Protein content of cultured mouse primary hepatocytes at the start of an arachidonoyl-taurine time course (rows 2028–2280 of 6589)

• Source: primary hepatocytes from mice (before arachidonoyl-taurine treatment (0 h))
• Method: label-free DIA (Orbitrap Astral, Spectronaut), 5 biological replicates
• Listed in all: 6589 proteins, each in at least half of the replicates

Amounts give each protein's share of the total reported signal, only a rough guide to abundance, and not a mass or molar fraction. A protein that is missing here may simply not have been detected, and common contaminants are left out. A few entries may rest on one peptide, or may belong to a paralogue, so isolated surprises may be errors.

Oas1a [P11928]: 33 ppm; Rsl1d1 [Q8BVY0]: 33 ppm; Tomm34 [Q9CYG7]: 33 ppm; Ywhah [P68510]: 33 ppm; Rbpms2 [Q8VC52]: 33 ppm; Prph [P15331]: 33 ppm; Nup155 [Q99P88]: 33 ppm; Tmsb10 [Q6ZWY8]: 33 ppm; Coa6 [Q8BGD8]: 33 ppm; Scamp1 [Q8K021]: 33 ppm; Mrpl21 [Q9D1N9]: 33 ppm; Ptbp2 [Q91Z31]: 33 ppm; Golga5 [Q9QYE6]: 33 ppm; Rab35 [Q6PHN9]: 33 ppm; Cox7a2l [Q61387]: 33 ppm; Cggbp1 [Q8BHG9]: 33 ppm.
Dag1 [Q62165]: 33 ppm; Psmb8 [P28063]: 33 ppm; Crebbp [P45481]: 33 ppm; Siae [P70665]: 33 ppm; Hic2 [Q9JLZ6]: 33 ppm; Slmap [Q3URD3]: 33 ppm; Npm3 [Q9CPP0]: 33 ppm; Gpi [P06745]: 33 ppm; Gk [Q64516]: 33 ppm; Serpina1b [P22599]: 33 ppm; Vti1b [O88384]: 33 ppm; Bola1 [Q9D8S9]: 33 ppm; Copg1 [Q9QZE5]: 33 ppm; Papss2 [O88428]: 33 ppm; Nceh1 [Q8BLF1]: 33 ppm; Pla2g15 [Q8VEB4]: 33 ppm.
Hsd17b7 [O88736]: 33 ppm; Sdhd [Q9CXV1]: 33 ppm; Afg1l [Q3V384]: 33 ppm; Rbpms [Q9WVB0]: 33 ppm; Gopc [Q8BH60]: 33 ppm; Naca [P70670]: 33 ppm; Pex26 [Q8BGI5]: 33 ppm; Rsu1 [Q01730]: 32 ppm; Sars2 [Q9JJL8]: 32 ppm; Ubtf [P25976]: 32 ppm; Mars1 [Q68FL6]: 32 ppm; Cyp2d9 [P11714]: 32 ppm; Timm10b [Q9WV96]: 32 ppm; Nup98 [Q6PFD9]: 32 ppm; Romo1 [P60603]: 32 ppm; Mrpl27 [Q99N92]: 32 ppm.
Rprd1b [Q9CSU0]: 32 ppm; Abhd16a [Q9Z1Q2]: 32 ppm; Gng5 [Q80SZ7]: 32 ppm; Crls1 [Q80ZM8]: 32 ppm; Mrpl22 [Q8BU88]: 32 ppm; Ddx42 [Q810A7]: 32 ppm; Smc1a [Q9CU62]: 32 ppm; Marchf5 [Q3KNM2]: 32 ppm; Glmp [Q9JHJ3]: 32 ppm; Mrps9 [Q9D7N3]: 32 ppm; Dennd4b [Q3U1Y4]: 32 ppm; Atxn2l [Q7TQH0]: 32 ppm; Esyt2 [Q3TZZ7]: 32 ppm; Cyp2b19 [O55071]: 32 ppm; Lin7c [O88952]: 32 ppm; Ssr2 [Q9CPW5]: 32 ppm.
FAM120A [Q6A0A9]: 32 ppm; Alg5 [Q9DB25]: 32 ppm; Smarca5 [Q91ZW3]: 32 ppm; Slco2a1 [Q9EPT5]: 32 ppm; Poldip3 [Q8BG81]: 32 ppm; Timm23 [Q9WTQ8]: 32 ppm; Chchd6 [Q91VN4]: 32 ppm; Nsfl1c [Q9CZ44]: 32 ppm; Taf15 [Q8BQ46]: 32 ppm; Ei24 [Q61070]: 31 ppm; Abhd6 [Q8R2Y0]: 31 ppm; Lsm2 [O35900]: 31 ppm; Mrps5 [Q99N87]: 31 ppm; Pld3 [O35405]: 31 ppm; Mecp2 [Q9Z2D6]: 31 ppm; Mtfr1l [Q9CWE0]: 31 ppm.
Nup153 [E9Q3G8]: 31 ppm; Apcs [P12246]: 31 ppm; Psma2 [P49722]: 31 ppm; Rab21 [P35282]: 31 ppm; Psmd8 [Q9CX56]: 31 ppm; Igha [A0A0A6YXW6]: 31 ppm; Prpf4 [Q9DAW6]: 31 ppm; Pisd [Q8BSF4]: 31 ppm; Sf3b4 [Q8QZY9]: 31 ppm; Rlf [A2A7F4]: 31 ppm; Aimp1 [P31230]: 31 ppm; Abhd12 [Q99LR1]: 31 ppm; Anp32b [Q9EST5]: 31 ppm; Mrpl55 [Q9CZ83]: 31 ppm; Ddi2 [A2ADY9]: 31 ppm; Lias [Q99M04]: 31 ppm.
Paics [Q9DCL9]: 31 ppm; Nmnat3 [Q99JR6]: 31 ppm; Ppp1r12a [Q9DBR7]: 31 ppm; Ssrp1 [Q08943]: 31 ppm; Ufm1 [P61961]: 31 ppm; Septin4 [P28661]: 31 ppm; Kif5b [Q61768]: 31 ppm; Pigs [Q6PD26]: 31 ppm; Csad [Q9DBE0]: 31 ppm; Vps26a [P40336]: 31 ppm; Ctss [O70370]: 31 ppm; Eif4a1 [P60843]: 31 ppm; Cdc42bpb [Q7TT50]: 31 ppm; Dpyd [Q8CHR6]: 30 ppm; Nup54 [Q8BTS4]: 30 ppm; Slc33a1 [Q99J27]: 30 ppm.
Tex2 [Q6ZPJ0]: 30 ppm; Mrpl23 [O35972]: 30 ppm; Eif3b [Q8JZQ9]: 30 ppm; Gsta4 [P24472]: 30 ppm; Q80WR5 (UPF0688 protein C1orf174 homolog): 30 ppm; Eloc [P83940]: 30 ppm; Stx8 [O88983]: 30 ppm; Ptprk [P35822]: 30 ppm; Atp6ap1 [Q9R1Q9]: 30 ppm; Pck2 [Q8BH04]: 30 ppm; Cand1 [Q6ZQ38]: 30 ppm; U2af1l4 [Q8BGJ9]: 30 ppm; Galns [Q571E4]: 30 ppm; Tmem177 [Q8BPE4]: 30 ppm; Nfia [Q02780]: 30 ppm; Ube2i [P63280]: 30 ppm.
Mesd [Q9ERE7]: 30 ppm; Akr1c19 [G3X9Y6]: 30 ppm; Csde1 [Q91W50]: 30 ppm; Fxr1 [Q61584]: 30 ppm; Ceacam1 [P31809]: 30 ppm; Myo1d [Q5SYD0]: 30 ppm; Eif4g2 [Q62448]: 30 ppm; Rbm47 [Q91WT8]: 30 ppm; Dctn2 [Q99KJ8]: 30 ppm; Ormdl2 [Q9CQZ0]: 30 ppm; Tstd3 [Q9D0B5]: 30 ppm; Derl1 [Q99J56]: 30 ppm; Twf1 [Q91YR1]: 30 ppm; Sun2 [Q8BJS4]: 30 ppm; Ier3ip1 [Q9CR20]: 30 ppm; Abca8b [Q8K440]: 30 ppm.
Nat10 [Q8K224]: 30 ppm; Acacb [E9Q4Z2]: 30 ppm; Slco2b1 [Q8BXB6]: 30 ppm; Dcn [P28654]: 29 ppm; Nars1 [Q8BP47]: 29 ppm; Snx5 [Q9D8U8]: 29 ppm; Kdsr [Q6GV12]: 29 ppm; Marcks [P26645]: 29 ppm; Anxa11 [P97384]: 29 ppm; Gm58354 [A0AAQ4VMW9]: 29 ppm; Wdr82 [Q8BFQ4]: 29 ppm; Nhsl3 [A2A7S8]: 29 ppm; Cox7a1 [P56392]: 29 ppm; Tmem97 [Q8VD00]: 29 ppm; Tmem160 [Q9D938]: 29 ppm; Sult2a1 [P52843]: 29 ppm.
Txndc15 [Q6P6J9]: 29 ppm; Saysd1 [Q8K190]: 29 ppm; Rdh13 [Q8CEE7]: 29 ppm; Arl6ip1 [Q9JKW0]: 29 ppm; Mprip [P97434]: 29 ppm; Polr1c [P52432]: 29 ppm; Eif3d [O70194]: 29 ppm; Xdh [Q00519]: 29 ppm; Upf2 [A2AT37]: 29 ppm; Ldlr [P35951]: 29 ppm; Q99KU6 (Bombesin receptor-activated protein C6orf89 homolog): 29 ppm; Itih4 [A6X935]: 29 ppm; Thoc1 [Q8R3N6]: 29 ppm; Abcb8 [Q9CXJ4]: 29 ppm; Igf2r [Q07113]: 29 ppm; Tagln2 [Q9WVA4]: 29 ppm.
Mrpl28 [Q9D1B9]: 29 ppm; Golga7 [Q91W53]: 28 ppm; Exosc6 [Q8BTW3]: 28 ppm; Fam98b [Q80VD1]: 28 ppm; Vkorc1l1 [Q6TEK5]: 28 ppm; Tpd52 [Q62393]: 28 ppm; Wdr43 [Q6ZQL4]: 28 ppm; Nup133 [Q8R0G9]: 28 ppm; Slc35b2 [Q91ZN5]: 28 ppm; Itpr2 [Q9Z329]: 28 ppm; Rrp15 [Q9CYX7]: 28 ppm; Ncoa5 [Q91W39]: 28 ppm; Odr4 [Q4PJX1]: 28 ppm; Sc5d [O88822]: 28 ppm; Slc7a2 [P18581]: 28 ppm; Col6a2 [Q02788]: 28 ppm.
Eny2 [Q9JIX0]: 28 ppm; Celf1 [P28659]: 28 ppm; Dpysl2 [O08553]: 28 ppm; Dync2li1 [Q8K0T2]: 28 ppm; Adrm1 [Q9JKV1]: 28 ppm; Zbtb20 [Q8K0L9]: 28 ppm; Fhit [O89106]: 28 ppm; Ddah1 [Q9CWS0]: 28 ppm; Wrnip1 [Q91XU0]: 28 ppm; Elovl5 [Q8BHI7]: 28 ppm; Tnks1bp1 [P58871]: 28 ppm; Ufsp2 [Q99K23]: 28 ppm; Cnn3 [Q9DAW9]: 28 ppm; Bzw1 [Q9CQC6]: 28 ppm; Mrps17 [Q9CQE3]: 28 ppm; Apex1 [P28352]: 28 ppm.
Cpsf7 [Q8BTV2]: 28 ppm; Fdft1 [P53798]: 28 ppm; Pex19 [Q8VCI5]: 28 ppm; Msrb2 [Q78J03]: 28 ppm; Lcat [P16301]: 28 ppm; Hspb8 [Q9JK92]: 28 ppm; Jak1 [P52332]: 28 ppm; Cstf3 [Q99LI7]: 28 ppm; Tapbpl [Q8VD31]: 27 ppm; Plod3 [Q9R0E1]: 27 ppm; Kpna6 [O35345]: 27 ppm; Maff [O54791]: 27 ppm; Psmd3 [P14685]: 27 ppm; Eva1a [Q91WM6]: 27 ppm; Ralgapb [Q8BQZ4]: 27 ppm; Dbnl [Q62418]: 27 ppm.
Pds5a [Q6A026]: 27 ppm; Vma21 [Q78T54]: 27 ppm; Mrpl45 [Q9D0Q7]: 27 ppm; Akr1d1 [Q8VCX1]: 27 ppm; Safb2 [Q80YR5]: 27 ppm; P4ha1 [Q60715]: 27 ppm; Cpsf1 [Q9EPU4]: 27 ppm; Rmnd1 [Q8CI78]: 27 ppm; Tcof1 [O08784]: 27 ppm; Mtnd4 [P03911]: 27 ppm; Ankrd46 [Q8BTZ5]: 27 ppm; Emc3 [Q99KI3]: 27 ppm; Pakap [O54931]: 27 ppm; Pdcd6ip [Q9WU78]: 27 ppm; Nxf1 [Q99JX7]: 27 ppm; Itgav [P43406]: 27 ppm.
Dtx3l [Q3UIR3]: 27 ppm; Galnt2 [Q6PB93]: 27 ppm; Tns1 [E9Q0S6]: 27 ppm; Ndufa4l2 [Q4FZG9]: 27 ppm; Raver1 [Q9CW46]: 27 ppm; Tnpo1 [Q8BFY9]: 27 ppm; Ilk [O55222]: 27 ppm; Abcb1b [P06795]: 27 ppm, detected in 4 of 5; Prkaca [P05132]: 27 ppm; Txnrd1 [Q9JMH6]: 27 ppm; Ccs [Q9WU84]: 27 ppm; Pes1 [Q9EQ61]: 27 ppm; Fsip2 [A2ARZ3]: 27 ppm, detected in 4 of 5.